Caenorhabditis elegans sec-16a.2 – Protein transport protein sec16

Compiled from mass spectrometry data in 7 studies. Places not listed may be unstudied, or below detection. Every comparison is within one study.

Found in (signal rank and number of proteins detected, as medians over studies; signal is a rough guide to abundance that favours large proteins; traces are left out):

- young adult — #1700 of 4900 (1 study)
- whole animal — #2000 of 5000 (3 studies, 480 to 3000)
- whole organism — #3000 of 5200 (2 studies, 2700 to 3200)

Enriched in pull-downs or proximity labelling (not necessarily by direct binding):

- GFP-Trap pull-downs from Caenorhabditis elegans | GCN-1 pull-down vs N2 control | quantified only in GCN-1 IP (n=3)